# BAAT (Bile acid-CoA:amino acid N-acyltransferase), Gallus gallus

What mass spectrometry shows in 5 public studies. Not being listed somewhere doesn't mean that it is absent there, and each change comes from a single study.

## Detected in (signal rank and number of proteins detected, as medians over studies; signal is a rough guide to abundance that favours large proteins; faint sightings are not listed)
liver: rank 280 of 3300 (2 studies, 110 to 450)
DT40 cells: rank 2500 of 4100 (1 study)
bursa of Fabricius (Gallus gallus with Reticuloendotheliosis virus): rank 3000 of 5600 (1 study)

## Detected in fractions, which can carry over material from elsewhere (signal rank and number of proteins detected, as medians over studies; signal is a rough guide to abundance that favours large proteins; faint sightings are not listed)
DT40 cells, chromatin: rank 1100 of 4200 (1 study)

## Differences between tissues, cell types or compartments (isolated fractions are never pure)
Gallus gallus embryo cells; migrasomes (collagen) vs cell body: 2.4x lower (n=3)
Gallus gallus embryo cells; migrasomes (trypsin) vs cell body: 2.1x lower (n=2)